Protein abundance in wild-type Saccharomyces cerevisiae cells, pooled across rapamycin-treated and untreated cultures (rows 1–406 of 4471)

Wild-type baker's yeast was grown in SILAC medium, and cultures treated with rapamycin were mixed with untreated ones before lysis and digestion. Rapamycin inhibits the TORC1 kinase complex, which drives growth in nutrient-rich conditions and keeps autophagy off by restraining the Atg1 kinase. Phosphopeptides were captured on titanium dioxide, and the unbound flow-through was measured to estimate protein amounts.

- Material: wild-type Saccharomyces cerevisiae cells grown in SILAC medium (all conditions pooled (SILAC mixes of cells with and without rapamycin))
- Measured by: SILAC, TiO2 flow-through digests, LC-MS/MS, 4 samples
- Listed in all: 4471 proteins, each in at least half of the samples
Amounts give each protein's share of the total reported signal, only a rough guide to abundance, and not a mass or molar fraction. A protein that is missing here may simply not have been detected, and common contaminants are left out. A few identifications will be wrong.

ENO2: 2.9%; TDH3: 2.1%; CDC19: 2.1%; PGK1: 1.8%; PDC1: 1.8%; TEF1: 1.6%; ADH1: 1.5%; SSA1: 1.3%; EFT1: 1.2%; YEF3: 1.1%; GPM1: 1%.
FBA1: 1%; HSC82: 0.93%; SSB1: 0.83%; FAS2: 0.74%; FAS1: 0.69%; RPL3: 0.65%; MET6: 0.64%; TPI1: 0.62%; PMA1: 0.56%; RPL8B: 0.55%; ACT1: 0.53%.
RPS1B: 0.5%; ACC1: 0.49%; ALD6: 0.49%; RPL4A: 0.48%; RPS4B/RPS4A: 0.48%; RPS9B: 0.47%; RPL7A: 0.45%; RPL13B: 0.45%; RPS6B/RPS6A: 0.43%; VMA1: 0.43%; SAH1: 0.43%.
PGI1: 0.43%; RPS3: 0.4%; RPS18B/RPS18A: 0.39%; ASC1: 0.38%; SSC1: 0.38%; RPP0: 0.38%; RPL2B/RPL2A: 0.38%; SSE1: 0.37%; RPS5: 0.35%; SSA2: 0.34%; PFK1: 0.34%.
RPL10: 0.34%; TIF1: 0.33%; RPS0B: 0.32%; RPS7A: 0.32%; RPL27A/RPL27B: 0.32%; RPL6B: 0.32%; HSP60: 0.32%; RPL12B/RPL12A: 0.32%; SOD1: 0.31%; RPS2: 0.31%; RPS17B/RPS17A: 0.3%.
RPP2B: 0.3%; URA2: 0.3%; RPS13: 0.3%; RPS11B/RPS11A: 0.3%; ILV5: 0.3%; RPL17B: 0.3%; GPP1: 0.29%; RPL23B/RPL23A: 0.29%; RPL19B/RPL19A: 0.29%; HXK2: 0.29%; RPS8B/RPS8A: 0.29%.
RPL14A: 0.29%; RPL32: 0.28%; RPL20B/RPL20A: 0.28%; GND1: 0.28%; TKL1: 0.28%; TEF4: 0.28%; BMH1: 0.28%; RPS16B/RPS16A: 0.28%; CPR1: 0.26%; RPL28: 0.26%; PSA1: 0.26%.
RPS24B/RPS24A: 0.26%; CYS4: 0.26%; IPP1: 0.26%; RPS19A/RPS19B: 0.25%; VAS1: 0.25%; SSZ1: 0.25%; GUS1: 0.25%; RPL5: 0.25%; CDC48: 0.24%; SHM2: 0.24%; ALA1: 0.24%.
RPS21A: 0.24%; TSA1: 0.23%; EFB1: 0.23%; RPL36B: 0.23%; PAB1: 0.23%; SAM1: 0.22%; RPL26B: 0.22%; RPL15A: 0.22%; GRS1: 0.21%; CDC60: 0.21%; VMA2: 0.21%.
ADK1: 0.21%; SCP160: 0.21%; ILS1: 0.21%; ATP2: 0.21%; AHP1: 0.21%; PFK2: 0.21%; ATP1: 0.2%; RPL21A: 0.2%; POR1: 0.2%; RPS31: 0.2%; TDH1: 0.2%.
KRS1: 0.2%; TRP5: 0.2%; HSP104: 0.19%; ACO1: 0.19%; STM1: 0.19%; RPL9A: 0.19%; RPS27B/RPS27A: 0.19%; SEC53: 0.18%; OLA1: 0.18%; RPL16A: 0.18%; RPS12: 0.18%.
STI1: 0.18%; RNR4: 0.18%; RPL31A: 0.18%; THS1: 0.18%; TMA19: 0.18%; RPL1B/RPL1A: 0.18%; DPS1: 0.18%; RPL35B/RPL35A: 0.18%; YHR020W: 0.18%; PYK2: 0.17%; TAL1: 0.17%.
RPS26A: 0.17%; FKS1: 0.17%; RPS14A: 0.16%; RPS15: 0.16%; ENO1: 0.16%; TY1B-H: 0.16%; RPS22B/RPS22A: 0.16%; KAP123: 0.16%; CYS3: 0.16%; RPL18B/RPL18A: 0.16%; HHF1: 0.15%.
RPL24A: 0.15%; SES1: 0.15%; ASN2: 0.15%; OYE2: 0.15%; UBA1: 0.15%; DED1: 0.15%; HYP2: 0.15%; ADE3: 0.15%; ADO1: 0.15%; HOM2: 0.15%; KAR2: 0.15%.
RPS20: 0.15%; RPS23B/RPS23A: 0.15%; SPE3: 0.15%; GUA1: 0.14%; RPL11B/RPL11A: 0.14%; RPP2A: 0.14%; SUB2: 0.14%; RPL25: 0.14%; RPS28A: 0.14%; HTA2/HTA1: 0.14%; GDH1: 0.13%.
PDI1: 0.13%; YDJ1: 0.13%; YDR341C: 0.13%; GCN1: 0.13%; ILV3: 0.13%; RPL43B/RPL43A: 0.13%; ARO1: 0.13%; LEU1: 0.13%; ACS2: 0.13%; PIL1: 0.13%; ADE6: 0.13%.
CHC1: 0.13%; NOP58: 0.13%; NOP56: 0.13%; IDP1: 0.13%; ERG10: 0.13%; FPR1: 0.12%; RPL38: 0.12%; RRP5: 0.12%; THR4: 0.12%; GLT1: 0.12%; VPS13: 0.12%.
UGP1: 0.12%; DLD3: 0.12%; HXK1: 0.12%; RPS1A: 0.12%; GCD11: 0.12%; TSL1: 0.11%; NOP1: 0.11%; CLU1: 0.11%; PET9: 0.11%; GSP1: 0.11%; RPL34A/RPL34B: 0.11%.
IMD4: 0.11%; COF1: 0.11%; ARC1: 0.11%; FRS1: 0.11%; LSP1: 0.11%; DUG1: 0.11%; GLN4: 0.11%; BAT1: 0.11%; MES1: 0.11%; RPL33A: 0.1%; HOM6: 0.1%.
CCT8: 0.1%; CPA2: 0.1%; ZEO1: 0.1%; DED81: 0.1%; RPS7B: 0.1%; EGD2: 0.099%; RBG1: 0.099%; SHM1: 0.097%; ARB1: 0.097%; TUB2: 0.097%; YHB1: 0.096%.
RPA190: 0.096%; PRT1: 0.096%; FRS2: 0.096%; SGT2: 0.095%; ILV2: 0.095%; NEW1: 0.095%; LEU4: 0.093%; ARO8: 0.093%; PYC2: 0.092%; GLY1: 0.092%; CDC33: 0.091%.
MMF1: 0.091%; LYS21: 0.09%; RPL39: 0.089%; ERG13: 0.088%; XRN1: 0.088%; TIF3: 0.088%; CCT3: 0.088%; RPS25A/RPS25B: 0.088%; PMI40: 0.087%; RPL16B: 0.087%; VMA4: 0.087%.
VPS1: 0.086%; VMA10: 0.086%; MBF1: 0.086%; BFR1: 0.085%; RPG1: 0.085%; MDH1: 0.085%; DAK1: 0.085%; HSP10: 0.085%; COP1: 0.084%; RPL8A: 0.084%; RPS29B: 0.083%.
FRD1: 0.082%; ERG6: 0.082%; GLK1: 0.082%; PMT1: 0.082%; TPM1: 0.081%; APE2: 0.081%; GVP36: 0.081%; AAT2: 0.081%; DBP2: 0.081%; LPD1: 0.08%; CAM1: 0.079%.
TRR1: 0.079%; YNL208W: 0.079%; ABP1: 0.078%; FUN12: 0.077%; YDL124W: 0.077%; FAA1: 0.077%; RPS10A: 0.077%; ALD4: 0.077%; YRA1: 0.077%; YNL134C: 0.076%; PEP4: 0.076%.
BGL2: 0.076%; HTB2/HTB1: 0.076%; ARF1: 0.075%; TRX1: 0.074%; RPO21: 0.074%; RPL6A: 0.073%; GUK1: 0.072%; RLI1: 0.072%; ADE57: 0.071%; TYS1: 0.071%; WTM1: 0.071%.
ZUO1: 0.07%; ADH3: 0.07%; SAC6: 0.07%; YNL247W: 0.069%; RNR2: 0.069%; RTN1: 0.068%; RPS29A: 0.068%; TIF5: 0.068%; SEC27: 0.068%; GPD1: 0.068%; DPM1: 0.068%.
SEC23: 0.068%; TRP2: 0.067%; RPL30: 0.067%; NSR1: 0.067%; SAR1: 0.067%; VPH1: 0.066%; YMR099C: 0.066%; PDA1: 0.066%; HEF3: 0.065%; HTS1: 0.065%; YNK1: 0.065%.
SUP35: 0.064%; SUP45: 0.064%; TDH2: 0.064%; CIT1: 0.064%; ACB1: 0.064%; SER1: 0.064%; ARG1: 0.064%; ADE16: 0.064%; TUF1: 0.063%; LAT1: 0.063%; ARO4: 0.063%.
GLN1: 0.063%; SPF1: 0.062%; URA7: 0.062%; PDR5: 0.061%; SEC31: 0.061%; LIA1: 0.061%; HIS1: 0.06%; CPR6: 0.06%; MIS1: 0.06%; CBF5: 0.06%; ADH6: 0.06%.
IMD3: 0.059%; VMA13: 0.059%; PDB1: 0.059%; SSB2: 0.059%; DYS1: 0.059%; ERG20: 0.059%; ARA1: 0.059%; SEC21: 0.058%; ARO2: 0.058%; SEC14: 0.057%; NPT1: 0.057%.
GFA1: 0.056%; RNR1: 0.056%; PRB1: 0.055%; SUI3: 0.055%; GET3: 0.055%; NCL1: 0.055%; CCT2: 0.055%; HSP26: 0.054%; SIS1: 0.054%; RPN1: 0.054%; SRO9: 0.054%.
DBP5: 0.054%; SNU13: 0.054%; IDH2: 0.054%; HSP31: 0.054%; PRP43: 0.053%; APA1: 0.053%; IDH1: 0.053%; SBA1: 0.053%; ASN1: 0.053%; CCT7: 0.053%; PST2: 0.052%.
TPS1: 0.052%; QCR2: 0.052%; RPP1A: 0.052%; SAM2: 0.052%; RPL42B/RPL42A: 0.051%; YMR226C: 0.051%; ECM33: 0.051%; SSD1: 0.051%; TCB3: 0.05%; RPN2: 0.05%; NIP1: 0.05%.
SUI2: 0.049%; YPR1: 0.048%; RNA1: 0.048%; CCT5: 0.048%; MCM3: 0.048%; HIS4: 0.048%; CCT4: 0.048%; HCR1: 0.048%; SEC26: 0.047%; CMD1: 0.047%; FUR1: 0.047%.
ZWF1: 0.047%; COR1: 0.046%; SMT3: 0.046%; PRO2: 0.046%; TIF4631: 0.046%; SAC1: 0.046%; NPL3: 0.046%; HHT1: 0.045%; GRE3: 0.045%; YMR315W: 0.045%; KES1: 0.045%.
PRE10: 0.045%; RPB2: 0.045%; RPA135: 0.044%; DHH1: 0.044%; CDC3: 0.043%; RPT1: 0.043%; LYS12: 0.043%; FUM1: 0.043%; PAA1: 0.043%; EHT1: 0.043%.

Glycolytic and fermentative enzymes such as enolase 2, TDH3, pyruvate kinase CDC19, PGK1, PDC1 and ADH1 lead the list, together with elongation factors, Hsp70 chaperones and many ribosomal proteins, as expected for yeast fermenting glucose. Values are each protein's share of the total measured intensity, not absolute amounts. The values come from the flow-through of a phosphopeptide enrichment, so proteins whose peptides are mostly phosphorylated may be underestimated. Treated and untreated cells are combined here, so the list shows no effect of rapamycin.